## TIMM10 Mitochondrial import inner membrane translocase subunit Tim10, Bos taurus

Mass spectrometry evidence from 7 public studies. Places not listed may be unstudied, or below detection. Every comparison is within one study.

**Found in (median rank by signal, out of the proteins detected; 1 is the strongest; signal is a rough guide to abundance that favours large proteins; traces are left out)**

- granulosa cells — no. 940 of 4100 (1 study)
- testis — no. 1900 of 4400 (1 study)
- arcuate nucleus — no. 2000 of 4300 (1 study)
- kidney — no. 3000 of 5200 (1 study)

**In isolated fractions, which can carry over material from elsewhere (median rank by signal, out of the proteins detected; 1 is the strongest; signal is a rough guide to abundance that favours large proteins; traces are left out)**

- heart, mitochondria — no. 600 of 3500 (1 study)
- rod outer segments, membranes — no. 870 of 2900 (1 study)

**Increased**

- corpus luteum of German Fleckvieh dairy cows; estrous cycle day 8-12 vs day 5-7: 2.1× (n=8)